== Rab28 Ras-related protein Rab-28 in Mus musculus [Q99KL7] ==

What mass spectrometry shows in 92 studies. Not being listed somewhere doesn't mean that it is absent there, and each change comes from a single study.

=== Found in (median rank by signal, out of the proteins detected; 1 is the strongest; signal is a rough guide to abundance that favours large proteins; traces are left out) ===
neural retina	no. 1800 of 6200 (2 studies, 1600 to 2000)
retina	no. 1500 of 4500 (9 studies, middle half 1300 to 1600)
spinal cord stem cell cultures	no. 2300 of 7700 (1 study)
Hepa 1-6 cells	no. 2800 of 7800 (1 study)
microglia	no. 3200 of 8000 (2 studies, 2000 to 4300)
midbrain	no. 2600 of 5100 (1 study)
cortex	no. 3000 of 6700 (1 study)
pancreatic islets	no. 3400 of 8400 (3 studies, 3300 to 5600)
heart left ventricle	no. 2800 of 5100 (2 studies, 2100 to 3400)
blood myeloid cells	no. 3200 of 6000 (1 study)
B16-F10 cells	no. 3600 of 7400 (1 study)
spermatocytes	no. 3500 of 7000 (1 study)
round spermatids	no. 3300 of 6100 (2 studies, 3100 to 3600)
embryo head	no. 3700 of 7400 (1 study)
testis	no. 4000 of 8400 (5 studies, 3100 to 5300)
lung adenocarcinoma cells	no. 3400 of 5500 (1 study)
colon	no. 4400 of 8800 (3 studies, 2000 to 5600)
heart	no. 3300 of 5200 (2 studies, 3000 to 3700)
sciatic nerve	no. 3800 of 6700 (2 studies, 2800 to 4900)
striatum	no. 3900 of 7000 (2 studies, 2700 to 5100)
lung	no. 4200 of 7900 (4 studies, 3400 to 5800)
liver	no. 3800 of 6200 (2 studies, 2600 to 4900)
cerebellum	no. 4000 of 7000 (2 studies, 3800 to 4200)
hippocampus	no. 4000 of 6800 (4 studies, 2900 to 5100)
astrocytes	no. 4000 of 6800 (2 studies, 3900 to 4100)
thoracic aorta	no. 4300 of 7900 (1 study)
liver sinusoidal endothelial cells	no. 4000 of 6500 (1 study)
embryonic fibroblasts	no. 4600 of 8200 (5 studies, 3000 to 5400)
primary neurons	no. 5000 of 9200 (1 study)
subcutaneous adipose tissue	no. 4900 of 8700 (1 study)
glomeruli	no. 5400 of 9700 (1 study)
peritoneal macrophages	no. 4600 of 6800 (1 study)
visceral adipose tissue	no. 5200 of 8700 (1 study)
forebrain	no. 4900 of 7600 (1 study)
kidney glomerulus	no. 5300 of 8800 (1 study)
brain	no. 4900 of 7500 (8 studies, middle half 4200 to 5300)
C2C12 cells	no. 4800 of 7200 (1 study)
NIH-3T3 cells	no. 4700 of 6800 (1 study)
cerebral cortex	no. 5100 of 7600 (2 studies, 4300 to 5900)
neuroblastoma tumor	no. 5300 of 8200 (2 studies, 4200 to 6400)
somites	no. 5400 of 7800 (1 study)
thalamus	no. 5700 of 8800 (1 study)
IMG microglial cells	no. 5800 of 8300 (1 study)

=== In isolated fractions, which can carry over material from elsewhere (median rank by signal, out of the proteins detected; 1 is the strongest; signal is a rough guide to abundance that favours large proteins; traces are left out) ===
retina photoreceptor segments, photoreceptor segments	no. 590 of 3000 (1 study)

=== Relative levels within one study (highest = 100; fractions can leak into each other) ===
sciatic nerve 100, dorsal spinal cord 49, dorsal root ganglion 25, paw skin 11
fractions of neural stem cells: cytosol 100, whole 63, nucleus 24

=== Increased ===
mouse embryonic stem cell-derived gastruloids | 96 h vs 0 h | quantified only in 96 h (n=3)
mouse embryonic stem cell-derived gastruloids | 120 h vs 0 h | quantified only in 120 h (n=3)
NP-40 soluble fraction of left ventricles of 14-17 week old mice | Rbm20 R636Q knock-in vs wild type | 1.5× (n=6)
neutrophils differentiated from mouse Hoxb8 cells for 4 days vs mouse Hoxb8 cell-derived progenitors, before differentiation | day 4 neutrophils vs day 0 progenitors, control cells | quantified only in d4 control (n=3)

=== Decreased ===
primary B cells from mouse lymph nodes | activated vs naive | quantified only in Naive (n=3)
B cells purified from lymph nodes of adult C57BL/6 mice | anti-CD40 + IL-4 (40 h) vs naive | 7.7× (n=3)
B cells purified from lymph nodes of adult C57BL/6 mice | anti-IgM (40 h) vs naive | 5.1× (n=3)
B cells purified from lymph nodes of adult C57BL/6 mice | anti-IgM + anti-CD40 + IL-4 (40 h) vs naive | 7.1× (n=3)
B cells purified from lymph nodes of adult C57BL/6 mice | anti-IgM + IL-4 (40 h) vs naive | 6.2× (n=3)
activated OT-1 CD8 T cells expanded in culture from mouse lymph nodes, fixed and sorted by cell cycle phase | G2 and M phase vs late G1 phase | 1.5× (n=3)
CD8+ T cells from wild-type mice | Foxk1 knockout vs wild type, CD3/CD28 stimulation for 24 h | 2.4× (n=4)
decellularized extracellular matrix of colon from mice | DSS colitis day 38 vs healthy | 3.1× (n=5)
EpCAM+ colonic epithelial cells sorted from distal colon of C57BL/6 mice | wild-type C. rodentium-attached cells (6 dpi) vs uninfected | 2.1× (n=3)
EpCAM+ colonic epithelial cells sorted from distal colon of C57BL/6 mice | CRM12 C. rodentium-attached cells (6 dpi) vs uninfected | 1.7× (n=3)
hearts of mice | AAV wild-type Rbm20 vs PBS, in wild-type mice | 1.3× (n=4)
cultured primary mouse mast cells | IL-4 vs untreated | 1.7× (n=4)
cultured primary mouse mast cells | IgE and IL-4 vs untreated | 1.8× (n=4)
mouse embryonic fibroblast (MEF) cells | osmotic stress (sucrose 450 mosm/L, 24 h) vs control medium, both mock transfected | quantified only in mock control (n=5)
pancreatic islets of female mice | beta-cell Vps41 knockout vs floxed control | 1.6× (n=3)
retina of Oat mutant mouse line | Oat knockout vs heterozygous | 1.6× (n=4)
right ventricle of mice | Pkp2 conditional knockout vs control | 1.4× (n=5)

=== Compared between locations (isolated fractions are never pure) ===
Mus musculus | dorsal spinal cord vs dorsal root ganglia | 2× higher (n=6)
mouse neural stem cells | nucleus vs whole cell input | 2.7× lower (n=4)
mouse neural stem cells | nucleus vs cytosol | 4.3× lower (n=4)
Mus musculus | outer nuclear layer vs photoreceptor segments, in control mice | 11× lower (n=6)